rplJ (Large ribosomal subunit protein uL10), Proteus mirabilis

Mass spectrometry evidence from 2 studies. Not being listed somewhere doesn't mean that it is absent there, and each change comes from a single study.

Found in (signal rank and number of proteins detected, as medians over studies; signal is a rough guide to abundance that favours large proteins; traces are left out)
- biofilm (Proteus mirabilis with Escherichia coli)	#19 of 5300 (1 study)
- biofilm (Proteus mirabilis with Escherichia coli with Enterococcus faecalis)	#33 of 5700 (1 study)
- biofilm (Proteus mirabilis with Enterococcus faecalis)	#33 of 5000 (1 study)
- cultured cells	#92 of 1700 (1 study)